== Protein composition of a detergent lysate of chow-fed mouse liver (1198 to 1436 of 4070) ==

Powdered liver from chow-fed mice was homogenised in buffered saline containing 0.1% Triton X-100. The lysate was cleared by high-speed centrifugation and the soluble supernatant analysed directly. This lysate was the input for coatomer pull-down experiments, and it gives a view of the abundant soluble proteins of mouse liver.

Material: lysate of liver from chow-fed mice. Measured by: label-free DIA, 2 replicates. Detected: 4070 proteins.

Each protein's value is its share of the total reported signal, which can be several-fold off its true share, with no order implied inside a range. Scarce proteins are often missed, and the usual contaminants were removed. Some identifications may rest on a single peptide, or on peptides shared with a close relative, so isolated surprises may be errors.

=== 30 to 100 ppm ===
• Abracl – Costars family protein ABRACL [Q4KML4]
• Acacb – Acetyl-CoA carboxylase 2 [E9Q4Z2]
• Acad11 – Acyl-CoA dehydrogenase family member 11 [Q80XL6]
• Acot12 – Acetyl-coenzyme A thioesterase [Q9DBK0]
• Acot2 – Acyl-coenzyme A thioesterase 2, mitochondrial [Q9QYR9]
• Acot3 – Acyl-coenzyme A thioesterase 3 [Q9QYR7]
• Acot8 – Acyl-coenzyme A thioesterase 8 [P58137]
• Adsl – Adenylosuccinate lyase [P54822]
• Agpat2 – 1-acyl-sn-glycerol-3-phosphate acyltransferase beta [Q8K3K7]
• Anxa11 – Annexin A11 [P97384]
• Anxa2 – Annexin A2 [P07356]
• Anxa3 – Annexin A3 [O35639]
• Ap1m1 – AP-1 complex subunit mu-1 [P35585]
• Ap2a2 – AP-2 complex subunit alpha-2 [P17427]
• Arfgap2 – ADP-ribosylation factor GTPase-activating protein 2 [Q99K28]
• Arhgdib – Rho GDP-dissociation inhibitor 2 [Q61599]
• Arpc1a – Actin-related protein 2/3 complex subunit 1A [Q9R0Q6]
• Arpc5l – Actin-related protein 2/3 complex subunit 5-like protein [Q9D898]
• Asgr2 – Asialoglycoprotein receptor 2 [P24721]
• Atp4a – Potassium-transporting ATPase alpha chain 1 [Q64436]
• Atp6v0d1 – V-type proton ATPase subunit d 1 [P51863]
• Atp6v1b2 – V-type proton ATPase subunit B, brain isoform [P62814]
• Atp6v1h – V-type proton ATPase subunit H [Q8BVE3]
• Blvra – Biliverdin reductase A [Q9CY64]
• Bola1 – BolA-like protein 1 [Q9D8S9]
• Bola2 – BolA-like protein 2 [Q8BGS2]
• Btf3 – Transcription factor BTF3 [Q64152]
• Ca14 – Carbonic anhydrase 14 [Q9WVT6]
• Calu – Calumenin [O35887]
• Cda – Cytidine deaminase [P56389]
• Cdo1 – Cysteine dioxygenase type 1 [P60334]
• Cdv3 – Protein CDV3 [Q4VAA2]
• Cers2 – Ceramide synthase 2 [Q924Z4]
• Ces1h
• Chmp4b – Charged multivesicular body protein 4b [Q9D8B3]
• Chmp5 – Charged multivesicular body protein 5 [Q9D7S9]
• Chordc1 – Cysteine and histidine-rich domain-containing protein 1 [Q9D1P4]
• Cisd3 – CDGSH iron-sulfur domain-containing protein 3, mitochondrial [B1AR13]
• Ckb – Creatine kinase B-type [Q04447]
• Clpx – ATP-dependent clpX-like chaperone, mitochondrial [Q9JHS4]
• Cltb – Clathrin light chain B [Q6IRU5]
• Clu – Clusterin [Q06890]
• Cops2 – COP9 signalosome complex subunit 2 [P61202]
• Cops4 – COP9 signalosome complex subunit 4 [O88544]
• Cops5 – COP9 signalosome complex subunit 5 [O35864]
• Cops6 – COP9 signalosome complex subunit 6 [O88545]
• Copz1 – Coatomer subunit zeta-1 [P61924]
• Coq7 – NADPH-dependent 3-demethoxyubiquinone 3-hydroxylase, mitochondrial [P97478]
• Cox6a1 – Cytochrome c oxidase subunit 6A1, mitochondrial [P43024]
• Cp – Ceruloplasmin [Q61147]
• Cpne3 – Copine-3 [Q8BT60]
• Cpped1 – Serine/threonine-protein phosphatase CPPED1 [Q8BFS6]
• Crat – Carnitine O-acetyltransferase [P47934]
• Crk – Adapter molecule crk [Q64010]
• Cryzl2 – Quinone oxidoreductase-like protein 2 [Q3UNZ8]
• Csde1 – Cold shock domain-containing protein E1 [Q91W50]
• Csk – Tyrosine-protein kinase CSK [P41241]
• Ctsl – Procathepsin L [P06797]
• Cul4a – Cullin-4A [Q3TCH7]
• Cutc – Copper homeostasis protein cutC homolog [Q9D8X1]
• Cyb5b – Cytochrome b5 type B [Q9CQX2]
• Cyp2c68
• Cyp51a1 – Lanosterol 14-alpha demethylase [Q8K0C4]
• Dad1 – Dolichyl-diphosphooligosaccharide--protein glycosyltransferase subunit DAD1 [P61804]
• Dazap1 – DAZ-associated protein 1 [Q9JII5]
• Dctn2 – Dynactin subunit 2 [Q99KJ8]
• Ddb1 – DNA damage-binding protein 1 [Q3U1J4]
• Ddx3x – ATP-dependent RNA helicase DDX3X [Q62167]
• Dera – Deoxyribose-phosphate aldolase [Q91YP3]
• Derl1 – Derlin-1 [Q99J56]
• Derl2 – Derlin-2 [Q8BNI4]
• Dhcr24 – Delta(24)-sterol reductase [Q8VCH6]
• Dhcr7 – 7-dehydrocholesterol reductase [O88455]
• Dhrs11 – Dehydrogenase/reductase SDR family member 11 [Q3U0B3]
• Dhrs7 – Dehydrogenase/reductase SDR family member 7 [Q9CXR1]
• Dnm1l – Dynamin-1-like protein [Q8K1M6]
• Dpp4 – Dipeptidyl peptidase 4 [P28843]
• Dtd2 – D-aminoacyl-tRNA deacylase 2 [Q8BHA3]
• Dynlrb1 – Dynein light chain roadblock-type 1 [P62627]
• Ebp – 3-beta-hydroxysteroid-Delta(8),Delta(7)-isomerase [P70245]
• Ecpas – Proteasome adapter and scaffold protein ECM29 [Q6PDI5]
• Eef1b – Elongation factor 1-beta [O70251]
• Efhd2 – EF-hand domain-containing protein D2 [Q9D8Y0]
• Ehd1 – EH domain-containing protein 1 [Q9WVK4]
• Eif2s2 – Eukaryotic translation initiation factor 2 subunit 2 [Q99L45]
• Eif3b – Eukaryotic translation initiation factor 3 subunit B [Q8JZQ9]
• Eif3g – Eukaryotic translation initiation factor 3 subunit G [Q9Z1D1]
• Eif3i – Eukaryotic translation initiation factor 3 subunit I [Q9QZD9]
• Eif4g2 – Eukaryotic translation initiation factor 4 gamma 2 [Q62448]
• Eif5b – Eukaryotic translation initiation factor 5B [Q05D44]
• Elavl1 – ELAV-like protein 1 [P70372]
• Elob – Elongin-B [P62869]
• Eml2 – Echinoderm microtubule-associated protein-like 2 [Q7TNG5]
• Fetub – Fetuin-B [Q9QXC1]
• Flna – Filamin-A [Q8BTM8]
• Fxn – Frataxin, mitochondrial [O35943]
• G3bp1 – Ras GTPase-activating protein-binding protein 1 [P97855]
• Gart – Trifunctional purine biosynthetic protein adenosine-3 [Q64737]
• Gch1 – GTP cyclohydrolase 1 [Q05915]
• Get3 – ATPase GET3 [O54984]
• Ggact – Gamma-glutamylaminecyclotransferase [Q923B0]
• Ggcx – Vitamin K-dependent gamma-carboxylase [Q9QYC7]
• Gm7298
• Gmppb – Mannose-1-phosphate guanylyltransferase catalytic subunit beta [Q8BTZ7]
• Gmpr2 – GMP reductase 2 [Q99L27]
• Gnb2 – Guanine nucleotide-binding protein G(I)/G(S)/G(T) subunit beta-2 [P62880]
• Gorasp2 – Golgi reassembly-stacking protein 2 [Q99JX3]
• Gps1 – COP9 signalosome complex subunit 1 [Q99LD4]
• Gspt1 – Eukaryotic peptide chain release factor GTP-binding subunit ERF3A [Q8R050]
• Hbbt1
• Hexb – Beta-hexosaminidase subunit beta [P20060]
• Hmgb2 – High mobility group protein B2 [P30681]
• Hp – Haptoglobin [Q61646]
• Hsd3b1 – 3 beta-hydroxysteroid dehydrogenase/Delta 5-->4-isomerase type 1 [P24815]
• Hspa4l – Heat shock 70 kDa protein 4L [P48722]
• Htatip2 – Protein HTATIP2 [Q9Z2G9]
• Htra2 – Serine protease HTRA2, mitochondrial [Q9JIY5]
• Ifi35 – Interferon-induced 35 kDa protein homolog [Q9D8C4]
• Igbp1 – Immunoglobulin-binding protein 1 [Q61249]
• Ilk – Scaffold protein ILK [O55222]
• Impdh2 – Inosine-5'-monophosphate dehydrogenase 2 [P24547]
• Inpp1 – Inositol polyphosphate 1-phosphatase [P49442]
• Irak2 – Interleukin-1 receptor-associated kinase-like 2 [Q8CFA1]
• Iscu – Iron-sulfur cluster assembly enzyme ISCU [Q9D7P6]
• Jchain – Immunoglobulin J chain [P01592]
• Khdrbs1 – KH domain-containing, RNA-binding, signal transduction-associated protein 1 [Q60749]
• Lactb – Serine beta-lactamase-like protein LACTB, mitochondrial [Q9EP89]
• Lgals3bp – Galectin-3-binding protein [Q07797]
• Lpcat3 – Lysophospholipid acyltransferase 5 [Q91V01]
• Lrp1 – Prolow-density lipoprotein receptor-related protein 1 [Q91ZX7]
• Lsm12 – Protein LSM12 [Q9D0R8]
• Lum – Lumican [P51885]
• Map2k1 – Dual specificity mitogen-activated protein kinase kinase 1 [P31938]
• Map3k5 – Mitogen-activated protein kinase kinase kinase 5 [O35099]
• Map4 – Microtubule-associated protein 4 [P27546]
• Mat2a – S-adenosylmethionine synthase isoform type-2 [Q3THS6]
• Mat2b – Methionine adenosyltransferase 2 subunit beta [Q99LB6]
• Mbl1 – Mannose-binding protein A [P39039]
• Mbl2 – Mannose-binding protein C [P41317]
• Mcee – Methylmalonyl-CoA epimerase, mitochondrial [Q9D1I5]
• Mcfd2 – Multiple coagulation factor deficiency protein 2 homolog [Q8K5B2]
• Mif4gd – MIF4G domain-containing protein [Q3UBZ5]
• Mindy1 – Ubiquitin carboxyl-terminal hydrolase MINDY-1 [Q76LS9]
• Mocs1 – Molybdenum cofactor biosynthesis protein 1 [Q5RKZ7]
• Mpdu1 – Mannose-P-dolichol utilization defect 1 protein [Q9R0Q9]
• Mrps34 – Small ribosomal subunit protein mS34 [Q9JIK9]
• Msn – Moesin [P26041]
• Myo1e – Unconventional myosin-Ie [E9Q634]
• Nans – N-acetylneuraminate-9-phosphate synthase [Q99J77]
• Nap1l1 – Nucleosome assembly protein 1-like 1 [P28656]
• Napsa – Napsin-A [O09043]
• Ndufa2 – NADH dehydrogenase [ubiquinone] 1 alpha subcomplex subunit 2 [Q9CQ75]
• Ndufa8 – NADH dehydrogenase [ubiquinone] 1 alpha subcomplex subunit 8 [Q9DCJ5]
• Ndufb1 – NADH dehydrogenase [ubiquinone] 1 beta subcomplex subunit 1 [P0DN34]
• Ndufb4 – NADH dehydrogenase [ubiquinone] 1 beta subcomplex subunit 4 [Q9CQC7]
• Ndufs6 – NADH dehydrogenase [ubiquinone] iron-sulfur protein 6, mitochondrial [P52503]
• Nploc4 – Nuclear protein localization protein 4 homolog [P60670]
• Nqo1 – NAD(P)H dehydrogenase [quinone] 1 [Q64669]
• Nucb1 – Nucleobindin-1 [Q02819]
• Nudc – Nuclear migration protein nudC [O35685]
• Nudcd2 – NudC domain-containing protein 2 [Q9CQ48]
• Nudt2 – Bis(5'-nucleosyl)-tetraphosphatase [asymmetrical] [P56380]
• Nudt5 – ADP-sugar pyrophosphatase [Q9JKX6]
• Nudt8 – Mitochondrial coenzyme A diphosphatase NUDT8 [Q9CR24]
• Osbpl1a – Oxysterol-binding protein-related protein 1 [Q91XL9]
• Ostf1 – Osteoclast-stimulating factor 1 [Q62422]
• Pabpc4
• Pacsin2 – Protein kinase C and casein kinase substrate in neurons protein 2 [Q9WVE8]
• Pafah1b1 – Platelet-activating factor acetylhydrolase IB subunit beta [P63005]
• Pdap1 – 28 kDa heat- and acid-stable phosphoprotein [Q3UHX2]
• Pdcd4 – Programmed cell death protein 4 [Q61823]
• Pdcd6 – Programmed cell death protein 6 [P12815]
• Pdk1 – [Pyruvate dehydrogenase (acetyl-transferring)] kinase isozyme 1, mitochondrial [Q8BFP9]
• Pdk2 – [Pyruvate dehydrogenase (acetyl-transferring)] kinase isozyme 2, mitochondrial [Q9JK42]
• Pdlim5 – PDZ and LIM domain protein 5 [Q8CI51]
• Pepd – Xaa-Pro dipeptidase [Q11136]
• Pfkl – ATP-dependent 6-phosphofructokinase, liver type [P12382]
• Pir – Pirin [Q9D711]
• Pitrm1 – Presequence protease, mitochondrial [Q8K411]
• Pla2g12b – Group XIIB secretory phospholipase A2-like protein [Q99P27]
• Pla2g6 – 85/88 kDa calcium-independent phospholipase A2 [P97819]
• Plbd2 – Putative phospholipase B-like 2 [Q3TCN2]
• Plin3 – Perilipin-3 [Q9DBG5]
• Ppat – Amidophosphoribosyltransferase [Q8CIH9]
• Ppcs – Phosphopantothenate--cysteine ligase [Q8VDG5]
• Ppm1a – Protein phosphatase 1A [P49443]
• Ppp2r1b – Serine/threonine-protein phosphatase 2A 65 kDa regulatory subunit A beta isoform [Q7TNP2]
• Psmb8 – Proteasome subunit beta type-8 [P28063]
• Ptcd3 – Small ribosomal subunit protein mS39 [Q14C51]
• Ptma – Prothymosin alpha [P26350]
• Rab2a – Ras-related protein Rab-2A [P53994]
• Rabggta – Geranylgeranyl transferase type-2 subunit alpha [Q9JHK4]
• Rbpms – RNA-binding protein with multiple splicing [Q9WVB0]
• Rdh16f2
• Retsat – All-trans-retinol 13,14-reductase [Q64FW2]
• Rpl38 – Large ribosomal subunit protein eL38 [Q9JJI8]
• Ruvbl2 – RuvB-like 2 [Q9WTM5]
• Samhd1 – Deoxynucleoside triphosphate triphosphohydrolase SAMHD1 [Q60710]
• Scrn1 – Secernin-1 [Q9CZC8]
• Sdhd – Succinate dehydrogenase [ubiquinone] cytochrome b small subunit, mitochondrial [Q9CXV1]
• Sec22b – Vesicle-trafficking protein SEC22b [O08547]
• Sec24d
• Sec61g – Protein transport protein Sec61 subunit gamma [P60060]
• Secisbp2l – Selenocysteine insertion sequence-binding protein 2-like [Q6A098]
• Selenof – Selenoprotein F [Q9ERR7]
• Septin9 – Septin-9 [Q80UG5]
• Sirt3 – NAD-dependent protein deacetylase sirtuin-3 [Q8R104]
• Slc25a11 – Mitochondrial 2-oxoglutarate/malate carrier protein [Q9CR62]
• Slc25a22 – Mitochondrial glutamate carrier 1 [Q9D6M3]
• Slc2a2 – Solute carrier family 2, facilitated glucose transporter member 2 [P14246]
• Slc37a4
• Snx3 – Sorting nexin-3 [O70492]
• Srp68 – Signal recognition particle subunit SRP68 [Q8BMA6]
• Srp9 – Signal recognition particle 9 kDa protein [P49962]
• Srr – Serine racemase [Q9QZX7]
• Srsf3 – Serine/arginine-rich splicing factor 3 [P84104]
• Strap – Serine-threonine kinase receptor-associated protein [Q9Z1Z2]
• Svs5 – Seminal vesicle secretory protein 5 [P30933]
• Tbcb – Tubulin-folding cofactor B [Q9D1E6]
• Tbrg4 – FAST kinase domain-containing protein 4 [Q91YM4]
• Tha1
• Tln2 – Talin-2 [Q71LX4]
• Tmbim6 – Bax inhibitor 1 [Q9D2C7]
• Tmed9 – Transmembrane emp24 domain-containing protein 9 [Q99KF1]
• Tpm1 – Tropomyosin alpha-1 chain [P58771]
• Trappc3 – Trafficking protein particle complex subunit 3 [O55013]
• Trim28 – Transcription intermediary factor 1-beta [Q62318]
• Trmt112 – Multifunctional methyltransferase subunit TRM112-like protein [Q9DCG9]
• Twf1 – Twinfilin-1 [Q91YR1]
• Uba5 – Ubiquitin-like modifier-activating enzyme 5 [Q8VE47]
• Ube2i – SUMO-conjugating enzyme UBC9 [P63280]
• Ube2m – NEDD8-conjugating enzyme Ubc12 [P61082]
• Uchl5 – Ubiquitin carboxyl-terminal hydrolase isozyme L5 [Q9WUP7]
• Ufd1 – Ubiquitin recognition factor in ER-associated degradation protein 1 [P70362]
• Ugt1a5
• Upf1 – Regulator of nonsense transcripts 1 [Q9EPU0]
• Vdac2 – Non-selective voltage-gated ion channel VDAC2 [Q60930]
• Vps4b – Vacuolar protein sorting-associated protein 4B [P46467]
• Vtn – Vitronectin [P29788]